rGM2AP GM2 activator protein in Rattus norvegicus

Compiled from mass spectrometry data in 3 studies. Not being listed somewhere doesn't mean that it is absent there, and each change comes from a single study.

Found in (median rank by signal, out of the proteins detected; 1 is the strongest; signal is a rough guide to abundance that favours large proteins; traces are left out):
thymus [#1700 of 3800 (1 study)]
heart [#4000 of 6700 (1 study)]

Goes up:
4 h after 13.5 min ischemia-reperfusion vs early time point, without preconditioning — left ventricular myocardium of adult male Sprague-Dawley rats — 1.6-fold (n=8)